**Leucine-rich repeat protein (TCDM_06378), Trypanosoma cruzi**

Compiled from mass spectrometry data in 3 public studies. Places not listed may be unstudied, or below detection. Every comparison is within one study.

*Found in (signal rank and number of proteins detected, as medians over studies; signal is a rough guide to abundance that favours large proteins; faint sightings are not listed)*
- cultured cells (Trypanosoma cruzi with Rattus norvegicus)	rank 200 of 3100 (1 study)
- cultured cells	rank 580 of 3200 (3 studies, 500 to 970)

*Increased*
- amastigotes vs epimastigotes [Trypanosoma cruzi Sylvio X10 amastigotes purified from infected H9-C2 cardiomyocyte cultures vs Trypanosoma cruzi Sylvio X10 epimastigotes from axenic culture]: 2.2× (n=4)